Caenorhabditis elegans DM2 domain-containing protein (CELE_T24G10.2)

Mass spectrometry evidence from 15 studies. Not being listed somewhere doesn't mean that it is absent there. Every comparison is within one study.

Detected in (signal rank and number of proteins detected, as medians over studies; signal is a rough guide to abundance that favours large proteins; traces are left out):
- gonad — #1600 of 2700 (1 study)
- whole animal — #2500 of 5000 (3 studies, 1300 to 3200)
- young adult — #2600 of 4900 (1 study)
- whole organism — #2600 of 4500 (5 studies, 2000 to 3400)
- whole body — #2900 of 5100 (3 studies, 2900 to 3400)

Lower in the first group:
- insoluble fraction of lysate from non-synchronized hsp-17 deletion Caenorhabditis elegans heated at 37 °C | added Sip1 vs no added chaperone | 2.5× (n=4)
- whole adult C. elegans worms | daf-2(e1370) vs wild type, both at day 15 of adulthood | quantified only in WT day 15 (n=4)

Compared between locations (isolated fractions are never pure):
- Caenorhabditis elegans | gonad vs intestine, tissue pooled from five worms | 5.2× higher (n=4)